Title: Sestrin 1 (Sesn1) in Rattus norvegicus [A0A0G2K4P1]

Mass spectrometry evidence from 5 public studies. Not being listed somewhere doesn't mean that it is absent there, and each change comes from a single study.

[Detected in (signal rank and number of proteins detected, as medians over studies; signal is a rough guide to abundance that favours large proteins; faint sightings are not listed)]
* heart — rank 3500 of 6400 (3 studies, 2700 to 4000)
* INS-1E cells — rank 6700 of 10000 (1 study)

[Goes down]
* doxorubicin vs saline, in hearts of young Sprague-Dawley rats, males and females pooled: 2× (n=6)

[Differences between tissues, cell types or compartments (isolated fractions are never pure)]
* cytoplasm vs total lysate, in Rattus norvegicus INS-1E cells: 2× higher (n=3)